# 26S proteasome non-ATPase regulatory subunit 4 (PSMD4), Macaca mulatta

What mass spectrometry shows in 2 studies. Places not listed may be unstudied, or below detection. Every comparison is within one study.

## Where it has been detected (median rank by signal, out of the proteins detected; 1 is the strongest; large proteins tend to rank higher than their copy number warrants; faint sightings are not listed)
- seminal plasma [rank 820 of 1600 (1 study)]
- skeletal muscle [rank 1000 of 2000 (1 study)]
- ileocecum [rank 1800 of 5300 (1 study)]
- femoral artery [rank 1900 of 3500 (1 study)]